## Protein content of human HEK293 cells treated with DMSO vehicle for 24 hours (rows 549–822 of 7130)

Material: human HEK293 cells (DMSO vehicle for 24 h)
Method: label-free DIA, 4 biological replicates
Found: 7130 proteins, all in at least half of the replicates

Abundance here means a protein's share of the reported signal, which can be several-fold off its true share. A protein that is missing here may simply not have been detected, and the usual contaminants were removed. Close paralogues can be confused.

549. MARS1 (Methionine--tRNA ligase, cytoplasmic): 0.031%
550. UBE2Z (Ubiquitin-conjugating enzyme E2 Z): 0.031%
551. EPRS1 (Bifunctional glutamate/proline--tRNA ligase): 0.031%
552. UQCRFS1P1/UQCRFS1 (Putative cytochrome b-c1 complex subunit Rieske-like protein 1): 0.031%
553. DDX1 (ATP-dependent RNA helicase DDX1): 0.031%
554. SNX3 (Sorting nexin-3): 0.031%
555. VBP1 (Prefoldin subunit 3): 0.031%
556. MAGOH/MAGOHB (Protein mago nashi homolog): 0.031%
557. PFN2 (Profilin-2): 0.031%
558. HNRNPA0 (Heterogeneous nuclear ribonucleoprotein A0): 0.031%
559. SRSF9 (Serine/arginine-rich splicing factor 9): 0.031%
560. RPL5 (Large ribosomal subunit protein uL18): 0.03%
561. RANGAP1 (Ran GTPase-activating protein 1): 0.03%
562. UFC1 (Ubiquitin-fold modifier-conjugating enzyme 1): 0.03%
563. ETFA (Electron transfer flavoprotein subunit alpha, mitochondrial): 0.03%
564. PABPN1/PABPN1L (Polyadenylate-binding protein 2): 0.03%
565. FLNB (Filamin-B): 0.03%
566. NAXE (NAD(P)H-hydrate epimerase): 0.03%
567. HMGN2 (Non-histone chromosomal protein HMG-17): 0.03%
568. PRPF19 (Pre-mRNA-processing factor 19): 0.03%
569. LUC7L2 (Putative RNA-binding protein Luc7-like 2): 0.03%
570. SCP2 (Sterol carrier protein 2): 0.03%
571. API5 (Apoptosis inhibitor 5): 0.03%
572. TMEM33 (Transmembrane protein 33): 0.03%
573. MCM7 (DNA replication licensing factor MCM7): 0.03%
574. CPSF6 (Cleavage and polyadenylation specificity factor subunit 6): 0.03%
575. SAP18 (Histone deacetylase complex subunit SAP18): 0.03%
576. RAB14 (Ras-related protein Rab-14): 0.03%
577. RTN3 (Reticulon-3): 0.03%
578. EIF2S2 (Eukaryotic translation initiation factor 2 subunit 2): 0.03%
579. VCL (Vinculin): 0.03%
580. CDC73 (Parafibromin): 0.03%
581. LSM12 (Protein LSM12): 0.03%
582. PPAT (Amidophosphoribosyltransferase): 0.03%
583. FDPS (Farnesyl pyrophosphate synthase): 0.029%
584. CIRBP (Cold-inducible RNA-binding protein): 0.029%
585. ELOB (Elongin-B): 0.029%
586. GOT1 (Aspartate aminotransferase, cytoplasmic): 0.029%
587. RAB35 (Ras-related protein Rab-35): 0.029%
588. RPL7 (Large ribosomal subunit protein uL30): 0.029%
589. PGLS (6-phosphogluconolactonase): 0.029%
590. ERP44 (Endoplasmic reticulum resident protein 44): 0.029%
591. CDK4 (Cyclin-dependent kinase 4): 0.029%
592. DEK (Protein DEK): 0.029%
593. MYBBP1A (Myb-binding protein 1A): 0.029%
594. RAB6A/RAB6B/RAB6C (Ras-related protein Rab-6A): 0.029%
595. HADHA (Trifunctional enzyme subunit alpha, mitochondrial): 0.029%
596. COPB2 (Coatomer subunit beta'): 0.029%
597. WDR1 (WD repeat-containing protein 1): 0.029%
598. EIF4G2 (Eukaryotic translation initiation factor 4 gamma 2): 0.029%
599. ZNF207 (BUB3-interacting and GLEBS motif-containing protein ZNF207): 0.029%
600. AARS1 (Alanine--tRNA ligase, cytoplasmic): 0.029%
601. ALYREF (THO complex subunit 4): 0.029%
602. HDLBP (Vigilin): 0.029%
603. ALDH7A1 (Alpha-aminoadipic semialdehyde dehydrogenase): 0.029%
604. NAA15 (N-alpha-acetyltransferase 15, NatA auxiliary subunit): 0.028%
605. MAP4 (Microtubule-associated protein 4): 0.028%
606. KPNA6 (Importin subunit alpha-7): 0.028%
607. SLC7A5 (Large neutral amino acids transporter small subunit 1): 0.028%
608. ERP29 (Endoplasmic reticulum resident protein 29): 0.028%
609. CRKL (Crk-like protein): 0.028%
610. UBA2 (SUMO-activating enzyme subunit 2): 0.028%
611. TFG (Protein TFG): 0.028%
612. TOP1 (DNA topoisomerase 1): 0.028%
613. MCM2 (DNA replication licensing factor MCM2): 0.028%
614. ALDH18A1 (Delta-1-pyrroline-5-carboxylate synthase): 0.028%
615. PSMA3 (Proteasome subunit alpha type-3): 0.028%
616. CDK2 (Cyclin-dependent kinase 2): 0.028%
617. ADI1 (Acireductone dioxygenase): 0.028%
618. FLNA (Filamin-A): 0.028%
619. CHMP4B (Charged multivesicular body protein 4b): 0.028%
620. ADSS2 (Adenylosuccinate synthetase isozyme 2): 0.027%
621. CKAP4 (Cytoskeleton-associated protein 4): 0.027%
622. ACO2 (Aconitate hydratase, mitochondrial): 0.027%
623. NEDD8 (Ubiquitin-like protein NEDD8): 0.027%
624. DSTN (Destrin): 0.027%
625. MCM6 (DNA replication licensing factor MCM6): 0.027%
626. GTF2I (General transcription factor II-I): 0.027%
627. RPL36 (Large ribosomal subunit protein eL36): 0.027%
628. MRI1 (Methylthioribose-1-phosphate isomerase): 0.027%
629. ARF5 (ADP-ribosylation factor 5): 0.027%
630. SNRPA (U1 small nuclear ribonucleoprotein A): 0.027%
631. ATP5PB (ATP synthase peripheral stalk subunit b, mitochondrial): 0.027%
632. G6PD (Glucose-6-phosphate 1-dehydrogenase): 0.027%
633. PSIP1 (PC4 and SFRS1-interacting protein): 0.027%
634. RNPEP (Aminopeptidase B): 0.027%
635. BET1 (BET1 homolog): 0.027%
636. HNRNPF (Heterogeneous nuclear ribonucleoprotein F): 0.027%
637. GSR (Glutathione reductase, mitochondrial): 0.027%
638. ZYX (Zyxin): 0.027%
639. SUCLG1 (Succinate--CoA ligase [ADP/GDP-forming] subunit alpha, mitochondrial): 0.027%
640. PSMD14 (26S proteasome non-ATPase regulatory subunit 14): 0.027%
641. TXNDC12 (Thioredoxin domain-containing protein 12): 0.027%
642. CDV3 (Protein CDV3 homolog): 0.027%
643. DLD (Dihydrolipoyl dehydrogenase, mitochondrial): 0.027%
644. PDHA1/PDHA2 (Pyruvate dehydrogenase E1 component subunit alpha, somatic form, mitochondrial): 0.027%
645. ZRANB2 (Zinc finger Ran-binding domain-containing protein 2): 0.027%
646. RBBP4 (Histone-binding protein RBBP4): 0.027%
647. GRSF1 (G-rich sequence factor 1): 0.027%
648. RPL37AP8/RPL37A (Putative ribosomal protein eL43-like): 0.027%
649. NSUN2 (RNA cytosine C(5)-methyltransferase NSUN2): 0.027%
650. PDCD5 (Programmed cell death protein 5): 0.026%
651. AMOT (Angiomotin): 0.026%
652. TARDBP (TAR DNA-binding protein 43): 0.026%
653. ENAH (Protein enabled homolog): 0.026%
654. AIFM1 (Apoptosis-inducing factor 1, mitochondrial): 0.026%
655. USP5 (Ubiquitin carboxyl-terminal hydrolase 5): 0.026%
656. DTYMK (Thymidylate kinase): 0.026%
657. PSMC2 (26S proteasome regulatory subunit 7): 0.026%
658. LAMP1 (Lysosome-associated membrane glycoprotein 1): 0.026%
659. VDAC3 (Non-selective voltage-gated ion channel VDAC3): 0.026%
660. RARS1 (Arginine--tRNA ligase, cytoplasmic): 0.026%
661. SDHA (Succinate dehydrogenase [ubiquinone] flavoprotein subunit, mitochondrial): 0.026%
662. LRRC40 (Leucine-rich repeat-containing protein 40): 0.026%
663. EIF2B1 (Translation initiation factor eIF2B subunit alpha): 0.026%
664. DARS1 (Aspartate--tRNA ligase, cytoplasmic): 0.026%
665. TRAPPC12 (Trafficking protein particle complex subunit 12): 0.026%
666. ACP1 (Low molecular weight phosphotyrosine protein phosphatase): 0.026%
667. PSMB2 (Proteasome subunit beta type-2): 0.026%
668. VIM (Vimentin): 0.026%
669. ATP2A2 (Sarcoplasmic/endoplasmic reticulum calcium ATPase 2): 0.026%
670. COPA (Coatomer subunit alpha): 0.026%
671. PQBP1 (Polyglutamine-binding protein 1): 0.026%
672. RCN1 (Reticulocalbin-1): 0.026%
673. SF3A1 (Splicing factor 3A subunit 1): 0.026%
674. TMEM109 (Voltage-gated monoatomic cation channel TMEM109): 0.025%
675. HSP90AB2P (Putative heat shock protein HSP 90-beta 2): 0.025%
676. NUDT21 (Cleavage and polyadenylation specificity factor subunit 5): 0.025%
677. SRI (Sorcin): 0.025%
678. FXR1 (RNA-binding protein FXR1): 0.025%
679. SEPTIN7 (Septin-7): 0.025%
680. MCM4 (DNA replication licensing factor MCM4): 0.025%
681. CEP290 (Centrosomal protein of 290 kDa): 0.025%
682. PSMA5 (Proteasome subunit alpha type-5): 0.025%
683. NME2P1 (Putative nucleoside diphosphate kinase): 0.025%
684. UBL5 (Ubiquitin-like protein 5): 0.025%
685. CYC1 (Cytochrome c1, heme protein, mitochondrial): 0.025%
686. PNP (Purine nucleoside phosphorylase): 0.025%
687. EIF3B (Eukaryotic translation initiation factor 3 subunit B): 0.025%
688. AK1 (Adenylate kinase isoenzyme 1): 0.025%
689. RHOT2 (Mitochondrial Rho GTPase 2): 0.025%
690. GSTM3 (Glutathione S-transferase Mu 3): 0.025%
691. GRB2 (Growth factor receptor-bound protein 2): 0.025%
692. CLIC1 (Chloride intracellular channel protein 1): 0.025%
693. FAM162A (Protein FAM162A): 0.025%
694. EIF3D (Eukaryotic translation initiation factor 3 subunit D): 0.025%
695. SRP68 (Signal recognition particle subunit SRP68): 0.025%
696. LAP3 (Cytosol aminopeptidase): 0.025%
697. DPYSL5 (Dihydropyrimidinase-related protein 5): 0.025%
698. CNPY2 (Protein canopy homolog 2): 0.025%
699. RBM17 (Splicing factor 45): 0.025%
700. HTATSF1 (17S U2 SnRNP complex component HTATSF1): 0.025%
701. DENR (Density-regulated protein): 0.025%
702. PPIH (Peptidyl-prolyl cis-trans isomerase H): 0.025%
703. SCAMP1 (Secretory carrier-associated membrane protein 1): 0.025%
704. SEC61B (Protein transport protein Sec61 subunit beta): 0.025%
705. FSCN1 (Fascin): 0.025%
706. RNH1 (Ribonuclease inhibitor): 0.025%
707. DHCR7 (7-dehydrocholesterol reductase): 0.025%
708. DNAJC7 (DnaJ homolog subfamily C member 7): 0.024%
709. PSPH (Phosphoserine phosphatase): 0.024%
710. LAMP2 (Lysosome-associated membrane glycoprotein 2): 0.024%
711. PRMT5 (Protein arginine N-methyltransferase 5): 0.024%
712. SRPRB (Signal recognition particle receptor subunit beta): 0.024%
713. EIF3K (Eukaryotic translation initiation factor 3 subunit K): 0.024%
714. BZW2 (eIF5-mimic protein 1): 0.024%
715. TPD52L2 (Tumor protein D54): 0.024%
716. TOR1AIP1 (Torsin-1A-interacting protein 1): 0.024%
717. PSPC1 (Paraspeckle component 1): 0.024%
718. CBX3 (Chromobox protein homolog 3): 0.024%
719. EMC1 (ER membrane protein complex subunit 1): 0.024%
720. NMT1 (Glycylpeptide N-tetradecanoyltransferase 1): 0.024%
721. FH (Fumarate hydratase, mitochondrial): 0.024%
722. UBE2T (Ubiquitin-conjugating enzyme E2 T): 0.024%
723. PSMD13 (26S proteasome non-ATPase regulatory subunit 13): 0.024%
724. SNRPF (Small nuclear ribonucleoprotein F): 0.024%
725. PSMC4 (26S proteasome regulatory subunit 6B): 0.024%
726. EIF4E (Eukaryotic translation initiation factor 4E): 0.024%
727. UBTF (Nucleolar transcription factor 1): 0.024%
728. DAZAP1 (DAZ-associated protein 1): 0.024%
729. GLUD2/GLUD1 (Glutamate dehydrogenase 2, mitochondrial): 0.024%
730. MPST (3-mercaptopyruvate sulfurtransferase): 0.024%
731. IARS1 (Isoleucine--tRNA ligase, cytoplasmic): 0.024%
732. EPB41L2 (Band 4.1-like protein 2): 0.024%
733. SNRPB2 (U2 small nuclear ribonucleoprotein B''): 0.024%
734. NANS (N-acetylneuraminate-9-phosphate synthase): 0.024%
735. ISOC1 (Isochorismatase domain-containing protein 1): 0.024%
736. PSMA6 (Proteasome subunit alpha type-6): 0.024%
737. TCOF1 (Treacle protein): 0.024%
738. ACTR1A (Alpha-centractin): 0.024%
739. IPO4 (Importin-4): 0.024%
740. TCEA1/TCEA2 (Transcription elongation factor A protein 1): 0.024%
741. FBL (rRNA 2'-O-methyltransferase fibrillarin): 0.024%
742. AP2S1 (AP-2 complex subunit sigma): 0.024%
743. IARS2 (Isoleucine--tRNA ligase, mitochondrial): 0.024%
744. KIF21A (Kinesin-like protein KIF21A): 0.024%
745. RPL14 (Large ribosomal subunit protein eL14): 0.024%
746. MAT2B (Methionine adenosyltransferase 2 subunit beta): 0.024%
747. NAP1L1 (Nucleosome assembly protein 1-like 1): 0.024%
748. SH3GL1 (Endophilin-A2): 0.024%
749. ATP5F1EP2/ATP5F1E (ATP synthase subunit epsilon-like protein, mitochondrial): 0.024%
750. MRPL12 (Large ribosomal subunit protein bL12m): 0.024%
751. FKBP3 (Peptidyl-prolyl cis-trans isomerase FKBP3): 0.024%
752. COTL1 (Coactosin-like protein): 0.024%
753. RAB1A (Ras-related protein Rab-1A): 0.024%
754. FARSA (Phenylalanine--tRNA ligase alpha subunit): 0.024%
755. LSM7 (U6 snRNA-associated Sm-like protein LSm7): 0.024%
756. TSN (Translin): 0.023%
757. PSMD7 (26S proteasome non-ATPase regulatory subunit 7): 0.023%
758. SUPT16H (FACT complex subunit SPT16): 0.023%
759. FIBP (Acidic fibroblast growth factor intracellular-binding protein): 0.023%
760. SLIRP (SRA stem-loop-interacting RNA-binding protein, mitochondrial): 0.023%
761. EFTUD2 (116 kDa U5 small nuclear ribonucleoprotein component): 0.023%
762. VAMP3/VAMP2/VAMP1 (Vesicle-associated membrane protein 3): 0.023%
763. H1-3 (Histone H1.3): 0.023%
764. SEPTIN2 (Septin-2): 0.023%
765. PSMB4 (Proteasome subunit beta type-4): 0.023%
766. DYNC1H1 (Cytoplasmic dynein 1 heavy chain 1): 0.023%
767. TMED5 (Transmembrane emp24 domain-containing protein 5): 0.023%
768. PSMF1 (Proteasome inhibitor PI31 subunit): 0.023%
769. BTF3 (Transcription factor BTF3): 0.023%
770. UQCRB (Cytochrome b-c1 complex subunit 7): 0.023%
771. ACOT2/ACOT1 (Acyl-coenzyme A thioesterase 2, mitochondrial): 0.023%
772. GNL3 (Guanine nucleotide-binding protein-like 3): 0.023%
773. HSD17B12 (Very-long-chain 3-oxoacyl-CoA reductase): 0.023%
774. ARPC3 (Actin-related protein 2/3 complex subunit 3): 0.023%
775. MESD (LRP chaperone MESD): 0.023%
776. DYNC1LI1 (Cytoplasmic dynein 1 light intermediate chain 1): 0.023%
777. PITPNB (Phosphatidylinositol transfer protein beta isoform): 0.023%
778. CSNK2A3/CSNK2A1 (Casein kinase II subunit alpha 3): 0.023%
779. PFAS (Phosphoribosylformylglycinamidine synthase): 0.023%
780. TMED9 (Transmembrane emp24 domain-containing protein 9): 0.023%
781. BOLA2 (BolA-like protein 2): 0.023%
782. YBX3 (Y-box-binding protein 3): 0.023%
783. SRRT (Serrate RNA effector molecule homolog): 0.023%
784. DIS3 (Exosome complex exonuclease RRP44): 0.023%
785. ADSL (Adenylosuccinate lyase): 0.023%
786. FKBP10 (Peptidyl-prolyl cis-trans isomerase FKBP10): 0.023%
787. DNAJB1 (DnaJ homolog subfamily B member 1): 0.023%
788. GSPT1/GSPT2 (Eukaryotic peptide chain release factor GTP-binding subunit ERF3A): 0.023%
789. SMU1 (WD40 repeat-containing protein SMU1): 0.023%
790. RPA1 (Replication protein A 70 kDa DNA-binding subunit): 0.023%
791. PGP (Glycerol-3-phosphate phosphatase): 0.023%
792. PSMC1 (26S proteasome regulatory subunit 4): 0.023%
793. RBM4 (RNA-binding protein 4): 0.022%
794. NUP85 (Nuclear pore complex protein Nup85): 0.022%
795. PEPD (Xaa-Pro dipeptidase): 0.022%
796. CNDP2 (Cytosolic non-specific dipeptidase): 0.022%
797. HNRNPH3 (Heterogeneous nuclear ribonucleoprotein H3): 0.022%
798. EIF3L (Eukaryotic translation initiation factor 3 subunit L): 0.022%
799. ESPL1 (Separin): 0.022%
800. KRAS (GTPase KRas): 0.022%
801. NDUFS2 (NADH dehydrogenase [ubiquinone] iron-sulfur protein 2, mitochondrial): 0.022%
802. ECI1 (Enoyl-CoA delta isomerase 1, mitochondrial): 0.022%
803. NSF (Vesicle-fusing ATPase): 0.022%
804. ATP5ME (ATP synthase F(0) complex subunit e, mitochondrial): 0.022%
805. MOGS (Mannosyl-oligosaccharide glucosidase): 0.022%
806. CTTN (Src substrate cortactin): 0.022%
807. TTLL12 (Tubulin--tyrosine ligase-like protein 12): 0.022%
808. CYP51A1 (Lanosterol 14-alpha demethylase): 0.022%
809. GABARAPL2/GABARAP/GABARAPL1 (Gamma-aminobutyric acid receptor-associated protein-like 2): 0.022%
810. DPM1 (Dolichol-phosphate mannosyltransferase subunit 1): 0.022%
811. MAPK3 (Mitogen-activated protein kinase 3): 0.022%
812. SEC22B (Vesicle-trafficking protein SEC22b): 0.022%
813. GABPB1 (GA-binding protein subunit beta-1): 0.022%
814. CISD2 (CDGSH iron-sulfur domain-containing protein 2): 0.022%
815. PPP5C (Serine/threonine-protein phosphatase 5): 0.022%
816. WARS1 (Tryptophan--tRNA ligase, cytoplasmic): 0.022%
817. UBAP2L (Ubiquitin-associated protein 2-like): 0.022%
818. CAP1 (Adenylyl cyclase-associated protein 1): 0.022%
819. ALDH1B1 (Aldehyde dehydrogenase X, mitochondrial): 0.022%
820. ECPAS (Proteasome adapter and scaffold protein ECM29): 0.022%
821. SYAP1 (Synapse-associated protein 1): 0.022%
822. PSMA2 (Proteasome subunit alpha type-2): 0.022%